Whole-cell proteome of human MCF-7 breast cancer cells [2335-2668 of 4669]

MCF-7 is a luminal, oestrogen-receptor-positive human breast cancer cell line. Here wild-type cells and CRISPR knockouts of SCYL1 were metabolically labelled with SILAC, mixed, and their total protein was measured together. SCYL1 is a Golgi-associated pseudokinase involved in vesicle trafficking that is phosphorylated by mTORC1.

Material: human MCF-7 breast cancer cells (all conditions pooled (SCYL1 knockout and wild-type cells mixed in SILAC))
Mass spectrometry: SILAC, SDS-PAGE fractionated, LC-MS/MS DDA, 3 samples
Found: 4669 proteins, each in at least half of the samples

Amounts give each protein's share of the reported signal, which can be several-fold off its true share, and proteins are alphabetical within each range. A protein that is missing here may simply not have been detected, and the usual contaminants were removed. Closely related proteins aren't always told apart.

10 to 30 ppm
AAMP – Angio-associated migratory cell protein
ABI1 – Abl interactor 1
ACBD5 – Acyl-CoA-binding domain-containing protein 5
ADPGK – ADP-dependent glucokinase
ADSL – Adenylosuccinate lyase
AGK – Acylglycerol kinase, mitochondrial
AGL – Glycogen debranching enzyme
AK6 – Adenylate kinase isoenzyme 6
AKAP13 – A-kinase anchor protein 13
AKAP9 – A-kinase anchor protein 9
AKT1 – RAC-alpha serine/threonine-protein kinase
ALDH16A1 – Aldehyde dehydrogenase family 16 member A1
ANKRD28 – Serine/threonine-protein phosphatase 6 regulatory ankyrin repeat subunit A
AP1M1 – AP-1 complex subunit mu-1
AP3M1 – AP-3 complex subunit mu-1
AP3S2 – AP-3 complex subunit sigma-2
APP – Amyloid-beta precursor protein
ARHGEF16 – Rho guanine nucleotide exchange factor 16
ASCC2 – Activating signal cointegrator 1 complex subunit 2
ATG3 – Ubiquitin-like-conjugating enzyme ATG3
ATG7 – Ubiquitin-like modifier-activating enzyme ATG7
ATP5MF – ATP synthase F(0) complex subunit f, mitochondrial
ATP6V1E1 – V-type proton ATPase subunit E 1
ATP9A – Probable phospholipid-transporting ATPase IIA
ATR – Serine/threonine-protein kinase ATR
AUP1 – Lipid droplet-regulating VLDL assembly factor AUP1
BCAS1 – Breast carcinoma-amplified sequence 1
BCKDK – Branched-chain alpha-ketoacid dehydrogenase kinase
BCLAF1 – Bcl-2-associated transcription factor 1
BLOC1S1 – Biogenesis of lysosome-related organelles complex 1 subunit 1
BOLA3 – BolA-like protein 3
BPTF – Nucleosome-remodeling factor subunit BPTF
BUD31 – Protein BUD31 homolog
BYSL – Bystin
CAB39 – Calcium-binding protein 39
CAMK2D – Calcium/calmodulin-dependent protein kinase type II subunit delta
CAPS – Calcyphosin
CARD19 – Caspase recruitment domain-containing protein 19
CARMIL1 – F-actin-uncapping protein LRRC16A
CASK – Peripheral plasma membrane protein CASK
CASKIN2 – Caskin-2
CD2BP2 – CD2 antigen cytoplasmic tail-binding protein 2
CDK9 – Cyclin-dependent kinase 9
CDV3 – Protein CDV3 homolog
CEBPZ – CCAAT/enhancer-binding protein zeta
CETN2 – Centrin-2
CGGBP1 – CGG triplet repeat-binding protein 1
CHD1L – Chromodomain-helicase-DNA-binding protein 1-like
CHMP2B – Charged multivesicular body protein 2b
CIAO1 – Probable cytosolic iron-sulfur protein assembly protein CIAO1
COA6 – Cytochrome c oxidase assembly factor 6 homolog
COG7 – Conserved oligomeric Golgi complex subunit 7
COMMD1 – COMM domain-containing protein 1
COMMD8 – COMM domain-containing protein 8
COPS5 – COP9 signalosome complex subunit 5
COX14 – Cytochrome c oxidase assembly protein COX14
CPSF7 – Cleavage and polyadenylation specificity factor subunit 7
CREBBP – CREB-binding protein
CSNK2A2 – Casein kinase II subunit alpha'
CT83 – Kita-kyushu lung cancer antigen 1
CTR9 – RNA polymerase-associated protein CTR9 homolog
CTSC – Dipeptidyl peptidase 1
CUX1 – Homeobox protein cut-like 1
CYB561 – Transmembrane ascorbate-dependent reductase CYB561
CYRIB – CYFIP-related Rac1 interactor B
DAG1 – Dystroglycan 1
DBR1 – Lariat debranching enzyme
DENR – Density-regulated protein
DERA – Deoxyribose-phosphate aldolase
DHPS – Deoxyhypusine synthase
DHRS7 – Dehydrogenase/reductase SDR family member 7
DNAJB12 – DnaJ homolog subfamily B member 12
DNAJC10 – DnaJ homolog subfamily C member 10
DNAJC15 – DnaJ homolog subfamily C member 15
DOCK6 – Dedicator of cytokinesis protein 6
DRG2 – Developmentally-regulated GTP-binding protein 2
DST – Dystonin
EARS2 – Nondiscriminating glutamyl-tRNA synthetase EARS2, mitochondrial
EBNA1BP2 – Probable rRNA-processing protein EBP2
EFL1 – Elongation factor-like GTPase 1
EHD4 – EH domain-containing protein 4
EIF1AD – Probable RNA-binding protein EIF1AD
EIF2B3 – Translation initiation factor eIF2B subunit gamma
EIF4G3 – Eukaryotic translation initiation factor 4 gamma 3
EML3 – Echinoderm microtubule-associated protein-like 3
EML4 – Echinoderm microtubule-associated protein-like 4
EPHB4 – Ephrin type-B receptor 4
ERAL1 – GTPase Era, mitochondrial
ERC1 – ELKS/Rab6-interacting/CAST family member 1
ERG28 – Ergosterol biosynthetic protein 28 homolog
ERGIC3 – Endoplasmic reticulum-Golgi intermediate compartment protein 3
EXOC1 – Exocyst complex component 1
EXOC7 – Exocyst complex component 7
EXOSC3 – Exosome complex component RRP40
EXOSC6 – Exosome complex component MTR3
EXOSC9 – Exosome complex component RRP45
FADS2 – Acyl-CoA 6-desaturase
FBL – rRNA 2'-O-methyltransferase fibrillarin
FBP2 – Fructose-1,6-bisphosphatase isozyme 2
FECH – Ferrochelatase, mitochondrial
FOCAD – Focadhesin
FOXK1 – Forkhead box protein K1
FREM2 – FRAS1-related extracellular matrix protein 2
FUCA2 – Plasma alpha-L-fucosidase
GABARAP/GABARAPL1 – Gamma-aminobutyric acid receptor-associated protein
GALNT2 – Polypeptide N-acetylgalactosaminyltransferase 2
GCC1 – GRIP and coiled-coil domain-containing protein 1
GLUD2 – Glutamate dehydrogenase 2, mitochondrial
GMPPA – Mannose-1-phosphate guanylyltransferase regulatory subunit alpha
GOLGA1 – Golgin subfamily A member 1
GOLT1B – Vesicle transport protein GOT1B
GPR89B/GPR89A – Golgi pH regulator B
GTF3C2 – General transcription factor 3C polypeptide 2
GTPBP6 – Putative GTP-binding protein 6
GUK1 – Guanylate kinase
H2AX/H2AC1 – Histone H2AX
HCCS – Holocytochrome c-type synthase
HELLS – Lymphoid-specific helicase
HELZ – Probable helicase with zinc finger domain
HERC4 – Probable E3 ubiquitin-protein ligase HERC4
HMCES – Abasic site processing protein HMCES
HMGCL – Hydroxymethylglutaryl-CoA lyase, mitochondrial
HOOK2 – Protein Hook homolog 2
HPCAL1/HPCA – Hippocalcin-like protein 1
HSBP1 – Heat shock factor-binding protein 1
HSF1 – Heat shock factor protein 1
HSPB8 – Heat shock protein beta-8
HSPBP1 – Hsp70-binding protein 1
IAH1 – Isoamyl acetate-hydrolyzing esterase 1 homolog
IFT27 – Intraflagellar transport protein 27 homolog
IGFBP2 – Insulin-like growth factor-binding protein 2
INTS2 – Integrator complex subunit 2
IPO11 – Importin-11
IST1 – IST1 homolog
ITPK1 – Inositol-tetrakisphosphate 1-kinase
JMJD1C – Probable JmjC domain-containing histone demethylation protein 2C
KLC1 – Kinesin light chain 1
LACTB2 – Endoribonuclease LACTB2
LARP7 – La-related protein 7
LARS2 – Leucine--tRNA ligase, mitochondrial
LIG3 – DNA ligase 3
LRRC41 – Leucine-rich repeat-containing protein 41
LRSAM1 – E3 ubiquitin-protein ligase LRSAM1
LSM1 – U6 snRNA-associated Sm-like protein LSm1
MAD2L1 – Mitotic spindle assembly checkpoint protein MAD2A
MAGT1 – Dolichyl-diphosphooligosaccharide--protein glycosyltransferase subunit MAGT1
MARCHF5 – E3 ubiquitin-protein ligase MARCHF5
MARK2 – Serine/threonine-protein kinase MARK2
MAT2B – Methionine adenosyltransferase 2 subunit beta
MBNL1 – Muscleblind-like protein 1
MCU – Calcium uniporter protein, mitochondrial
METTL13 – eEF1A lysine and N-terminal methyltransferase
MFSD10 – Major facilitator superfamily domain-containing protein 10
MIA2 – Melanoma inhibitory activity protein 2
MMUT – Methylmalonyl-CoA mutase, mitochondrial
MORC2 – ATPase MORC2
MPST – 3-mercaptopyruvate sulfurtransferase
MRPL54 – Large ribosomal subunit protein mL54
MRPS30 – Large ribosomal subunit protein mL65
MRPS31 – Small ribosomal subunit protein mS31
MRPS33 – Small ribosomal subunit protein mS33
MRPS35 – Small ribosomal subunit protein mS35
MSRB2 – Methionine-R-sulfoxide reductase B2, mitochondrial
MTO1 – 5-taurinomethyluridine-[tRNA] synthase subunit MTO1, mitochondrial
MTRES1 – Mitochondrial transcription rescue factor 1
MYEF2 – Myelin expression factor 2
NAPG – Gamma-soluble NSF attachment protein
NARS2 – Asparaginyl-tRNA synthetase
NDUFA11 – NADH dehydrogenase [ubiquinone] 1 alpha subcomplex subunit 11
NDUFAF3 – NADH dehydrogenase [ubiquinone] 1 alpha subcomplex assembly factor 3
NDUFAF4 – NADH dehydrogenase [ubiquinone] 1 alpha subcomplex assembly factor 4
NDUFB11 – NADH dehydrogenase [ubiquinone] 1 beta subcomplex subunit 11, mitochondrial
NELFA – Negative elongation factor A
NHERF2 – Na(+)/H(+) exchange regulatory cofactor NHE-RF2
NHP2 – H/ACA ribonucleoprotein complex subunit 2
NOC2L – Nucleolar complex protein 2 homolog
NOP14 – Nucleolar protein 14
NPC1 – NPC intracellular cholesterol transporter 1
NPTN – Neuroplastin
NRP1 – Neuropilin-1
NT5C3A – Cytosolic 5'-nucleotidase 3A
NUCB1 – Nucleobindin-1
NUDCD2 – NudC domain-containing protein 2
NUDT1 – Oxidized purine nucleoside triphosphate hydrolase
NUP35 – Nucleoporin NUP35
NUP54 – Nucleoporin p54
NXF1 – Nuclear RNA export factor 1
ORMDL1 – ORM1-like protein 1
OS9 – Protein OS-9
OSTF1 – Osteoclast-stimulating factor 1
P4HA2 – Prolyl 4-hydroxylase subunit alpha-2
PAIP1 – Polyadenylate-binding protein-interacting protein 1
PARD6B – Partitioning defective 6 homolog beta
PAWR – PRKC apoptosis WT1 regulator protein
PAXX – Protein PAXX
PBDC1 – Protein PBDC1
PCLAF – PCNA-associated factor
PCNP – PEST proteolytic signal-containing nuclear protein
PDIA5 – Protein disulfide-isomerase A5
PDK3 – [Pyruvate dehydrogenase (acetyl-transferring)] kinase isozyme 3, mitochondrial
PEA15 – Astrocytic phosphoprotein PEA-15
PEG10 – Retrotransposon-derived protein PEG10
PELO – Protein pelota homolog
PHPT1 – 14 kDa phosphohistidine phosphatase
PI4KB – Phosphatidylinositol 4-kinase beta
PIEZO1 – Piezo-type mechanosensitive ion channel component 1
PIGBOS1 – Protein PIGBOS1
PIN4 – Peptidyl-prolyl cis-trans isomerase NIMA-interacting 4
PKN1 – Serine/threonine-protein kinase N1
PLAA – Phospholipase A-2-activating protein
PODXL – Podocalyxin
POLE – DNA polymerase epsilon catalytic subunit A
POLR3B – DNA-directed RNA polymerase III subunit RPC2
PON2 – Serum paraoxonase/arylesterase 2
POP7 – Ribonuclease P protein subunit p20
PPCS – Phosphopantothenate--cysteine ligase
PPFIBP1 – Liprin-beta-1
PPM1A – Protein phosphatase 1A
PPP1R7 – Protein phosphatase 1 regulatory subunit 7
PREB – Guanine nucleotide-exchange factor SEC12
PRODH – Proline dehydrogenase 1, mitochondrial
PSMG3 – Proteasome assembly chaperone 3
PTK2 – Focal adhesion kinase 1
PTPRK – Receptor-type tyrosine-protein phosphatase kappa
PTTG1IP – Pituitary tumor-transforming gene 1 protein-interacting protein
PUS7 – Pseudouridylate synthase 7 homolog
PXMP2 – Peroxisomal membrane protein 2
RAB11FIP1 – Rab11 family-interacting protein 1
RAB27B – Ras-related protein Rab-27B
RB1 – Retinoblastoma-associated protein
RBM27 – RNA-binding protein 27
RCN1 – Reticulocalbin-1
RELA – Transcription factor p65
RFC1 – Replication factor C subunit 1
RHOG – Rho-related GTP-binding protein RhoG
RMDN3 – Regulator of microtubule dynamics protein 3
RMND1 – Required for meiotic nuclear division protein 1 homolog
RPA1 – Replication protein A 70 kDa DNA-binding subunit
RPE/RPEL1 – Ribulose-phosphate 3-epimerase
RPL7L1 – Ribosomal protein uL30-like
RRAS2 – Ras-related protein R-Ras2
RUFY1 – RUN and FYVE domain-containing protein 1
SACM1L – Phosphatidylinositol-3-phosphatase SAC1
SCAF8 – SR-related and CTD-associated factor 8
SCYL2 – SCY1-like protein 2
SDHAF2 – Succinate dehydrogenase assembly factor 2, mitochondrial
SDSL – Serine dehydratase-like
SEL1L – Protein sel-1 homolog 1
SELENOF – Selenoprotein F
SEPTIN8 – Septin-8
SFT2D3 – Vesicle transport protein SFT2C
SLC25A29 – Mitochondrial basic amino acids transporter
SLC30A5 – Proton-coupled zinc antiporter SLC30A5
SLC39A7 – Zinc transporter SLC39A7
SLC4A7 – Sodium bicarbonate cotransporter 3
SLC7A1 – High affinity cationic amino acid transporter 1
SLC7A2 – Cationic amino acid transporter 2
SMARCD2 – SWI/SNF-related matrix-associated actin-dependent regulator of chromatin subfamily D member 2
SMIM12 – Small integral membrane protein 12
SMIM14 – Small integral membrane protein 14
SNRNP40 – U5 small nuclear ribonucleoprotein 40 kDa protein
SPG21 – Maspardin
SPPL2A – Signal peptide peptidase-like 2A
SPTLC2 – Serine palmitoyltransferase 2
SRSF9 – Serine/arginine-rich splicing factor 9
STK11IP – Serine/threonine-protein kinase 11-interacting protein
STK3 – Serine/threonine-protein kinase 3
STRN – Striatin
STRN3 – Striatin-3
SUGT1 – Protein SGT1 homolog
SULT2B1 – Sulfotransferase 2B1
SUPT16H – FACT complex subunit SPT16
TACSTD2 – Tumor-associated calcium signal transducer 2
TAMM41 – Phosphatidate cytidylyltransferase, mitochondrial
TANC2 – Protein TANC2
TAOK2 – Serine/threonine-protein kinase TAO2
TAX1BP3 – Tax1-binding protein 3
TBC1D5 – TBC1 domain family member 5
TBCB – Tubulin-folding cofactor B
TBCE – Tubulin-specific chaperone E
TBK1 – Serine/threonine-protein kinase TBK1
TEX2 – Testis-expressed protein 2
TEX264 – Testis-expressed protein 264
TFB2M – Dimethyladenosine transferase 2, mitochondrial
THADA – tRNA (32-2'-O)-methyltransferase regulator THADA
THBS1 – Thrombospondin-1
THUMPD3 – tRNA (guanine(6)-N(2))-methyltransferase THUMP3
TIGAR – Fructose-2,6-bisphosphatase TIGAR
TIMM29 – Mitochondrial import inner membrane translocase subunit Tim29
TIPRL – TIP41-like protein
TMA16 – Translation machinery-associated protein 16
TMA7 – Translation machinery-associated protein 7
TMEM14C – Transmembrane protein 14C
TMEM165 – Putative divalent cation/proton antiporter TMEM165
TMEM167A – Protein kish-A
TMEM245 – Transmembrane protein 245
TMEM256 – Transmembrane protein 256
TMSB4X – Thymosin beta-4
TOR1A – Torsin-1A
TOR1AIP2 – Torsin-1A-interacting protein 2
TOR3A – Torsin-3A
TP53BP1 – TP53-binding protein 1
TRAPPC1 – Trafficking protein particle complex subunit 1
TRAPPC5 – Trafficking protein particle complex subunit 5
TRIR – Telomerase RNA component interacting RNase
TRMT1L – tRNA (guanine(27)-N(2))-dimethyltransferase
TRPS1 – Zinc finger transcription factor Trps1
TSG101 – Tumor susceptibility gene 101 protein
TUBB2A/TUBB2B – Tubulin beta-2A chain
TXNDC9 – Thioredoxin domain-containing protein 9
UBE2A – Ubiquitin-conjugating enzyme E2 A
UBE3C – Ubiquitin-protein ligase E3C
UBL3 – Ubiquitin-like protein 3
UBR2 – E3 ubiquitin-protein ligase UBR2
UHRF1 – E3 ubiquitin-protein ligase UHRF1
ULK1 – Serine/threonine-protein kinase ULK1
UQCC1 – Ubiquinol-cytochrome c reductase complex assembly factor 1
UQCC2 – Ubiquinol-cytochrome c reductase complex assembly factor 2
URB1 – Nucleolar pre-ribosomal-associated protein 1
VAC14 – Protein VAC14 homolog
VAMP7 – Vesicle-associated membrane protein 7
VASN – Vasorin
VPS25 – Vacuolar protein-sorting-associated protein 25
VTI1B – Vesicle transport through interaction with t-SNAREs homolog 1B
WDR77 – Methylosome protein WDR77
WNK1 – Serine/threonine-protein kinase WNK1
YIPF4 – Protein YIPF4
YME1L1 – ATP-dependent zinc metalloprotease YME1L1
YRDC – Threonylcarbamoyl-AMP synthase
YTHDF1 – YTH domain-containing family protein 1
ZC3HAV1 – Zinc finger CCCH-type antiviral protein 1
ZFPL1 – Zinc finger protein-like 1
ZFR – Zinc finger RNA-binding protein
ZW10 – Centromere/kinetochore protein zw10 homolog